Zea mays Jasmonate-induced protein (ZEAMMB73_Zm00001d041663)

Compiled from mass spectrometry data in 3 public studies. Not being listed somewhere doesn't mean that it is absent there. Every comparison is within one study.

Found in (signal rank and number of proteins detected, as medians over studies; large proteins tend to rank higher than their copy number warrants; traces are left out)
- leaf — no. 160 of 1500 (1 study)
- root — no. 660 of 1600 (2 studies, 630 to 690)
- root (Zea mays with Herbaspirillum seropedicae) — no. 640 of 1000 (1 study)

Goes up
- leaves of popcorn maize seedlings of the osmotic-tolerant inbred line 1824-2; PEG osmotic stress vs control in tolerant line: 2.7× (n=3)
- leaves of popcorn maize seedlings of the osmotic-sensitive inbred line 1877-3; PEG osmotic stress vs control in sensitive line: 2.8× (n=3)

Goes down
- roots of maize seedlings (var. Dekalb 7815) grown in CaCl2 solution; Herbaspirillum seropedicae HRC54 inoculation vs uninoculated: 6.7× (n=3)